Ankyrin repeat and SAM domain-containing protein 4B (ANKS4B), Homo sapiens

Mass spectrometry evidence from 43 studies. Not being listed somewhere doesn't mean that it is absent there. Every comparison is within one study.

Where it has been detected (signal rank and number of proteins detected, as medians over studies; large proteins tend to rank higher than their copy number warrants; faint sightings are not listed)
- colon goblet cells; rank 1200 of 6800 (1 study)
- 3D intestinal model; rank 500 of 1100 (1 study)
- colon organoids; rank 1600 of 7500 (1 study)
- small intestine epithelium; rank 560 of 890 (1 study)
- jejunal enterocytes; rank 1600 of 6200 (1 study)
- jejunal mucosa; rank 1800 of 6400 (1 study)
- colorectal adenoma; rank 1800 of 5200 (2 studies, 1600 to 2100)
- stem cell-derived islets; rank 1800 of 4700 (1 study)
- transplanted colon organoids; rank 1900 of 4700 (1 study)
- intestinal organoid monolayers (Homo sapiens with microbial community); rank 2200 of 6300 (1 study)
- intestine; rank 1400 of 2200 (1 study)
- kidney tubulointerstitium; rank 2600 of 6800 (1 study)
- AsPC-1 cells; rank 2700 of 6700 (1 study)
- colorectal cancer organoids; rank 2800 of 6200 (1 study)
- ileum; rank 2200 of 3500 (1 study)
- LS1034 cells; rank 3400 of 7900 (1 study)
- kidney cortex; rank 3100 of 6200 (1 study)
- A549-ACE2 cells; rank 3300 of 6300 (1 study)
- A549-ACE2 cells (Homo sapiens with Severe acute respiratory syndrome coronavirus 2); rank 3300 of 6300 (1 study)
- pancreatic neuroendocrine neoplasm; rank 3500 of 7000 (1 study)
- colorectal tumor; rank 3900 of 8000 (2 studies, 3500 to 4300)
- colon mucosa; rank 3000 of 4600 (2 studies, 2700 to 3200)
- pancreas; rank 3500 of 6200 (1 study)
- A549 cells; rank 4200 of 8700 (2 studies, 3100 to 5300)
- intestinal epithelial cell monolayers; rank 3400 of 5500 (1 study)
- colon; rank 3100 of 4400 (3 studies, 2500 to 4300)
- LS180 cells; rank 5100 of 11000 (1 study)
- GP2d cells; rank 3900 of 6200 (1 study)
- SW1463 cells; rank 4700 of 8600 (1 study)
- jejunal enteroids; rank 4600 of 6700 (1 study)
- HT-29 cells; rank 5500 of 9400 (2 studies, 5000 to 5900)
- MDA-MB-468 cells; rank 7300 of 11000 (1 study)

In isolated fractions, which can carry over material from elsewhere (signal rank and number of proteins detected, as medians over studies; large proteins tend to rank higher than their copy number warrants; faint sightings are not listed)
- amniotic fluid, extracellular vesicles; rank 460 of 4100 (2 studies, 220 to 710)

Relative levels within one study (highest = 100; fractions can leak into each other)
- large intestine cancer cell lines 100, pleura cancer cell lines 22, autonomic ganglia cancer cell lines 14
- AsPC-1 cells 100

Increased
- differentiated cells vs stem cells [differentiated epithelial cells of human colon organoids grown in vitro vs stem cells of human colon organoids grown in vitro]: 1.6x (n=3)
- neoplastic parenchyma vs histologically healthy acinar parenchyma [microdissected parenchymal regions of pancreas from pancreatic ductal adenocarcinoma patients]: 3.9x (n=9)
- basal-out suspension culture vs Matrigel culture, both in differentiation medium for 6 days [human jejunal enteroids derived from adult stem cells]: 6.4x (n=4)
- apical-out suspension culture vs Matrigel culture, both in differentiation medium for 6 days [human jejunal enteroids derived from adult stem cells]: 9.9x (n=4)
- signet ring carcinoma cells vs non-cancerous epithelial cells [laser-microdissected cells from formalin-fixed prostate tissue of a patient with signet ring cell carcinoma]: quantified only in signet ring cells (n=3)

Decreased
- Entamoeba histolytica infection vs uninfected [3D intestinal tissue model of human colon]: 2.3x (n=3)
- bleomycin (60 ug/mL, 72 h) vs DMSO control [human A549 lung adenocarcinoma cells]: 1.6x (n=5)
- IFN-beta deltaS13 10x vs mock [human A549 lung epithelial cells carrying an ISG15-promoter Renilla reporter (AIR cells)]: 2.7x (n=3)
- term vs second trimester gestation [extracellular vesicles isolated from human amniotic fluid]: 21x (n=6)
- ancestral SARS-CoV-2 (3 days) vs not infected [human Calu-3 lung adenocarcinoma cells]: 1.3x (n=3)
- ancestral SARS-CoV-2 (7 days) vs UV-inactivated ancestral virus [human Calu-3 lung adenocarcinoma cells]: 1.5x (n=3)
- ancestral SARS-CoV-2 (7 days) vs not infected [human Calu-3 lung adenocarcinoma cells]: 1.5x (n=3)
- alpha variant SARS-CoV-2 (7 days) vs not infected [human Calu-3 lung adenocarcinoma cells]: 2x (n=3)
- MERS-CoV infection (24 h) vs mock [human Huh7 hepatoma cells]: 1.4x (n=3)
- Crohn's disease vs healthy control [intestinal biopsies (ileum or colon) from newly diagnosed, treatment-naive patients and healthy controls]: 1.8x (n=67)
- IFN-γ (48 h) vs no IFN-γ, both with negative control siRNA [human NCI-H1944 lung adenocarcinoma cells]: 1.4x (n=3)
- IFN-γ (48 h) vs no IFN-γ, both with PTP4A1 siRNA [human NCI-H1944 lung adenocarcinoma cells]: 1.4x (n=3)

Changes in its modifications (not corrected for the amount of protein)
- S283 phosphorylation (Q8N8V4): 10% serum (10 min) vs untreated [human HepG2 cells]: 5.9x higher (n=4)
- S283 phosphorylation (Q8N8V4): PIM3 overexpression vs control [human liver cancer cells]: 1.7x lower (n=3)
- S283 phosphorylation (Q8N8V4): ETC-159 (56 h) vs vehicle [orthotopic xenograft tumours of human HPAF-II pancreatic cancer cells in NSG mice]: 1.7x higher (n=5)